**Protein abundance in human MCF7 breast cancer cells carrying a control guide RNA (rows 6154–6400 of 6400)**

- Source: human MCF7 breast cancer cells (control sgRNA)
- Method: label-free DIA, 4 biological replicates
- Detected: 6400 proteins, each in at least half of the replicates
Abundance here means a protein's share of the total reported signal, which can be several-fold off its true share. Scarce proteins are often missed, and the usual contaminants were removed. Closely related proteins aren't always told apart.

C2orf15: 2.3 ppm; FERRY3: 2.3 ppm; ZNF451: 2.3 ppm; SENP6: 2.3 ppm; LNX2: 2.3 ppm; CENPP: 2.3 ppm; ESCO2: 2.2 ppm; PAGR1: 2.2 ppm; ITPKC: 2.2 ppm; NFX1: 2.2 ppm; TMCO6: 2.2 ppm; ZNF770: 2.2 ppm; SLC27A1: 2.2 ppm; WDFY3: 2.2 ppm; SMPDL3B: 2.2 ppm; ADAT1: 2.2 ppm; GPBP1: 2.2 ppm; DPP8: 2.2 ppm; ZNF92/ZNF431/ZNF714: 2.2 ppm, detected in 3 of 4; NBPF19/NBPF26/NBPF20/…: 2.2 ppm; PRNP: 2.1 ppm; TRIM47: 2.1 ppm; ARHGEF17: 2.1 ppm; ABHD4: 2.1 ppm, detected in 3 of 4; BLM: 2.1 ppm; MFSD8: 2.1 ppm.
CLN5: 2.1 ppm; RNF170: 2.1 ppm; OSGEPL1: 2.1 ppm; HERPUD1: 2.1 ppm; MIS12: 2.1 ppm; RMI1: 2.1 ppm; IRF9: 2.1 ppm; DAG1: 2.1 ppm; CCDC174: 2.1 ppm; PHF8: 2.1 ppm; FADS3: 2.1 ppm; RASGEF1C: 2.1 ppm; DESI1: 2.1 ppm, detected in 3 of 4; FBXO34: 2.1 ppm; RNF13: 2.1 ppm; FASTK: 2.1 ppm; JARID2: 2.1 ppm; SLC39A7: 2 ppm; SLX4IP: 2 ppm, detected in 3 of 4; SSH1: 2 ppm; ROGDI: 2 ppm, detected in 2 of 4; POMGNT1: 2 ppm; SMOC1: 2 ppm; PKIA: 2 ppm; GTSE1: 2 ppm; ZNF260/ZNF568: 2 ppm.
ZFP3: 2 ppm; PJA2: 2 ppm; MKLN1: 2 ppm; CENPA: 2 ppm; MAP3K11: 1.9 ppm, detected in 3 of 4; PRADC1: 1.9 ppm, detected in 3 of 4; MGAT4B: 1.9 ppm; ATF2: 1.9 ppm; SNX29: 1.9 ppm; HSPA12A: 1.9 ppm; ENTR1: 1.9 ppm; ZDHHC3: 1.9 ppm, detected in 2 of 4; SLC26A11: 1.9 ppm, detected in 2 of 4; RABGAP1L: 1.9 ppm; ZFPM1: 1.9 ppm; NUP42: 1.9 ppm; CD99L2: 1.9 ppm; SIPA1L2: 1.8 ppm; CSNK1G1: 1.8 ppm, detected in 2 of 4; HYCC2: 1.8 ppm, detected in 2 of 4; SHB: 1.8 ppm; JPH1: 1.8 ppm; E2F4: 1.8 ppm; SOX12: 1.8 ppm; KLRG2: 1.8 ppm; SIPA1L3: 1.8 ppm.
RNF130: 1.8 ppm; BECN1: 1.7 ppm; PLEKHA3: 1.7 ppm; KLF16: 1.7 ppm; SETD5: 1.7 ppm; MCM10: 1.7 ppm; INO80: 1.7 ppm; SSNA1: 1.7 ppm; NISCH: 1.7 ppm; GBA2: 1.7 ppm; GTF3A: 1.7 ppm, detected in 3 of 4; E4F1: 1.7 ppm; LZTS2: 1.7 ppm; FBXO11: 1.7 ppm; AMBRA1: 1.7 ppm; FUNDC1: 1.7 ppm; SIRT6: 1.7 ppm, detected in 3 of 4; ZFYVE27: 1.7 ppm; DAB2IP: 1.7 ppm; RHBDF1: 1.7 ppm; PPP2CA: 1.7 ppm; PIK3CA: 1.7 ppm; CAPN15: 1.6 ppm; HMGXB4: 1.6 ppm; FOSL2: 1.6 ppm; RAB5IF: 1.6 ppm.
SELENOF: 1.6 ppm; ARHGEF35: 1.6 ppm; KMT2C: 1.6 ppm, detected in 3 of 4; PPP1R12B: 1.6 ppm; VRK2: 1.6 ppm, detected in 3 of 4; ESR1: 1.6 ppm; OPLAH: 1.6 ppm; TRIM36: 1.6 ppm; GEN1: 1.6 ppm; COX11: 1.6 ppm; SZT2: 1.6 ppm; NPRL3: 1.5 ppm; PLCG2: 1.5 ppm; AZI2: 1.5 ppm, detected in 3 of 4; TPCN1: 1.5 ppm; RTEL1: 1.5 ppm; KRIT1: 1.5 ppm; KDM3A: 1.5 ppm; KCTD5: 1.5 ppm; FBXO30: 1.5 ppm; COLGALT2: 1.5 ppm; RHBDF2: 1.5 ppm; IRS2: 1.5 ppm; RBBP8NL: 1.5 ppm, detected in 2 of 4; COQ10A/COQ10B: 1.5 ppm; ST14: 1.5 ppm, detected in 3 of 4.
SYNE4: 1.4 ppm; NFATC3: 1.4 ppm, detected in 3 of 4; SLC1A4: 1.4 ppm, detected in 3 of 4; FCSK: 1.4 ppm; DCAF15: 1.4 ppm; SLC2A8: 1.4 ppm; QSER1: 1.4 ppm; ZNF106: 1.4 ppm; ZNF3: 1.4 ppm; RASEF: 1.4 ppm; ZXDC: 1.4 ppm, detected in 3 of 4; TIGD1: 1.4 ppm; FOXJ2: 1.4 ppm, detected in 3 of 4; LTBR: 1.4 ppm; TNFRSF12A: 1.4 ppm; MLLT10: 1.4 ppm; CDK19: 1.4 ppm; SNX33: 1.4 ppm; ALAS1: 1.3 ppm, detected in 3 of 4; AREL1: 1.3 ppm; PLPPR2: 1.3 ppm; ZDHHC18: 1.3 ppm, detected in 3 of 4; CARS2: 1.3 ppm, detected in 3 of 4; TET2: 1.2 ppm; OAS1: 1.2 ppm, detected in 2 of 4; KANSL1: 1.2 ppm.
CASP9: 1.2 ppm; ADGRE5: 1.2 ppm; DGCR8: 1.2 ppm, detected in 3 of 4; IPMK: 1.2 ppm; MTRR: 1.2 ppm; ZKSCAN4: 1.2 ppm; RGPD5: 1.2 ppm; TMEM141: 1.2 ppm; CCNE2: 1.2 ppm; FAS: 1.2 ppm, detected in 3 of 4; INIP: 1.2 ppm; ZKSCAN1: 1.2 ppm; C15orf39: 1.1 ppm; CRACDL: 1.1 ppm, detected in 3 of 4; TAPBPL: 1.1 ppm; KDM4B: 1.1 ppm; CHEK1: 1.1 ppm; KIFC3: 1.1 ppm; MOB2: 1.1 ppm, detected in 2 of 4; R3HCC1L: 1.1 ppm; HELB: 1.1 ppm; SUPT3H: 1.1 ppm; ADGB: 1.1 ppm; PDSS1: 1.1 ppm; PCNX3: 1.1 ppm, detected in 2 of 4; ERBB4: 1.1 ppm.
CEP350: 1 ppm; C2orf76: 1 ppm; ASXL2: 1 ppm; TRIM29: 0.97 ppm; PGM2L1: 0.95 ppm, detected in 3 of 4; CARMIL2: 0.94 ppm; MEF2D: 0.94 ppm; TASP1: 0.94 ppm; MFAP3: 0.92 ppm; MLX: 0.92 ppm; POFUT2: 0.92 ppm; LCOR: 0.91 ppm; SH3BP5L: 0.9 ppm; EPB41L4B: 0.87 ppm; ZNF696: 0.87 ppm; C22orf39: 0.85 ppm; UBE3D: 0.82 ppm; UBE2G1: 0.82 ppm; MED31: 0.81 ppm; KIAA0930: 0.81 ppm; PMS2CL: 0.8 ppm; USP28: 0.8 ppm, detected in 2 of 4; ENTREP1: 0.76 ppm, detected in 3 of 4; SLC35D2: 0.75 ppm; ZFAND5: 0.75 ppm; ZBTB17: 0.74 ppm.
TOPBP1: 0.73 ppm; RNF168: 0.73 ppm, detected in 3 of 4; MTFR1L: 0.73 ppm; NSRP1: 0.71 ppm; RXYLT1: 0.71 ppm; SAMD9: 0.68 ppm, detected in 2 of 4; ZNF16/ZNF211/ZNF530/…: 0.67 ppm, detected in 3 of 4; BCL9: 0.66 ppm; SHROOM3: 0.6 ppm; KDM4A: 0.59 ppm, detected in 3 of 4; TCP11L2: 0.58 ppm, detected in 2 of 4; C3orf38: 0.57 ppm; SNAPC1: 0.55 ppm; TPK1: 0.53 ppm; NGLY1: 0.53 ppm; POLR1H: 0.51 ppm; EGFL7: 0.51 ppm; EGLN2: 0.5 ppm, detected in 3 of 4; PEAK1: 0.5 ppm, detected in 3 of 4; PIK3R3: 0.48 ppm; FNDC3A: 0.46 ppm, detected in 3 of 4; NKAPD1: 0.46 ppm; SOX10: 0.45 ppm, detected in 2 of 4; ZNF618: 0.45 ppm; RFXAP: 0.43 ppm; ZNHIT3: 0.4 ppm.
PIGX: 0.39 ppm, detected in 2 of 4; FAM89B: 0.39 ppm; CDT1: 0.33 ppm; POT1: 0.31 ppm, detected in 3 of 4; TWNK: 0.28 ppm; NSUN6: 0.25 ppm, detected in 2 of 4; PECR: 0.25 ppm, detected in 2 of 4; MARCHF6: 0.23 ppm, detected in 2 of 4; KDM4C: 0.23 ppm, detected in 3 of 4; CLCN6: 0.2 ppm; MRFAP1L2: 0.17 ppm; EIF2AK1: 0.13 ppm, detected in 2 of 4; DGKH: 0.11 ppm, detected in 2 of 4.